## Os05g0182800 (Glutaminyl-tRNA synthetase), Oryza sativa

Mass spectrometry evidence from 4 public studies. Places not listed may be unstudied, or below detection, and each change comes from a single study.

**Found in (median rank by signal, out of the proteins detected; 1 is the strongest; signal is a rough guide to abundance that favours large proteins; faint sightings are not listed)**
- seed  #1400 of 6000 (1 study)
- leaf  #2400 of 7500 (3 studies, 1300 to 4000)
- seedling  #2300 of 4200 (1 study)

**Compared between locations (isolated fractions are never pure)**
- seed vs leaf, in Oryza sativa: 2x higher (n=3)